# Polar metabolites in methionine-auxotrophic met6 yeast at the start of methionine restriction (HILIC, positive mode)

Budding yeast (CEN.PK background) lacking MET6, the methionine synthase that methylates homocysteine, cannot make methionine and were grown with methionine added. The cells were then washed and moved to medium without methionine. This sample was quenched at the moment of removal, and polar metabolites were measured by targeted HILIC-MS/MS in positive ion mode.

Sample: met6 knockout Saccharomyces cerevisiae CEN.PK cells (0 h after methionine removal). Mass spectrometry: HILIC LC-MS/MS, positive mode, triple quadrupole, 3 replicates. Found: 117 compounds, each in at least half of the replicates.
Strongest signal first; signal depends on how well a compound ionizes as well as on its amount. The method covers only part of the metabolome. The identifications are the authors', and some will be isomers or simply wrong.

compound	found_in
Glucosamine	3/3
5'-Methylthioadenosine	3/3
Thiamine	3/3
S-Adenosylmethionine	3/3
NAD+	3/3
Adenine	3/3
Histidine	3/3
AMP	3/3
Betaine	3/3
Glycerophosphocholine	3/3
Methionine	3/3
Pipecolic acid	3/3
Arginine	3/3
Glutamic acid	3/3
Glutathione	3/3
Adenosine	3/3
NADH	3/3
Citrulline	3/3
Methionine sulfoxide	3/3
Leucine	3/3
Proline	3/3
Glutamine	3/3
Glutathione disulfide	3/3
N6-Acetyllysine	3/3
S-Adenosylhomocysteine	3/3
dAMP	3/3
N-Acetyllysine	3/3
N-Acetylornithine	3/3
Acetyl-CoA	3/3
FAD	3/3
Choline	3/3
Phenylalanine	3/3
Ornithine	3/3
N-Acetylglutamine	3/3
IMP	3/3
1-Methyladenosine	3/3
NADP+	3/3
Threonine	3/3
Cystathionine	3/3
Aspartic acid	3/3
N-Acetylglutamic acid	3/3
Alanine	3/3
S-Adenosylmethioninamine	3/3
Nicotinamide	3/3
NMN	3/3
Hydroxyproline	3/3
Serine	3/3
GMP	3/3
Carnitine	3/3
Acetylcarnitine	3/3
Cytidine	3/3
Putrescine	3/3
Cytosine	3/3
Deoxyadenosine	3/3
Guanine	3/3
Urea	3/3
Creatinine	3/3
Creatine	3/3
CMP	3/3
N-Acetylputrescine	3/3
Argininosuccinic acid	3/3
NADPH	3/3
Biotin	3/3
Tyrosine	3/3
Asparagine	3/3
S-Methylcysteine	3/3
UMP	3/3
Pyridoxine	3/3
Lysine	3/3
Tryptophan	3/3
Riboflavin	3/3
ADMA	3/3
Imidazoleacetic acid	3/3
Dephospho-CoA	3/3
AICAR	3/3
AICA-riboside	3/3
Sarcosine	3/3
Phosphorylcholine	3/3
Homoserine	3/3
Folic acid	3/3
Carbamoylaspartic acid	3/3
1-Methylnicotinamide	3/3
Coenzyme A	3/3
N-Acetylglucosamine	3/3
Thiamine monophosphate	3/3
Histidinol	3/3
Purine	3/3
Guanosine	3/3
Propionyl-CoA	3/3
1-Methylhistidine	3/3
Valine	3/3
Deoxyguanosine	3/3
Dimethylglycine	3/3
Imidazole	3/3
Thymine	3/3
Ethanolamine	3/3
Indole	3/3
Kynurenine	3/3
TMP	3/3
O-Acetylserine	3/3
Glycine	3/3
GABA	3/3
dCMP	3/3
dGMP	3/3
7-Methylguanosine	3/3
5-Methyltetrahydrofolic acid	3/3
Malonyl-CoA	3/3
Pyridoxamine	3/3
Dihydrofolic acid	3/3
Phosphoserine	3/3
Homocysteine	3/3
Glucosamine 1-phosphate	3/3
2-Aminooctanoic acid	3/3
Xanthylic acid	3/3
S-Ribosylhomocysteine	3/3
Cysteine	3/3
Acetoacetyl-CoA	2/3

Targeted peak intensities also depend on how well each compound ionizes, so ranks across different compounds are only a rough guide to amount.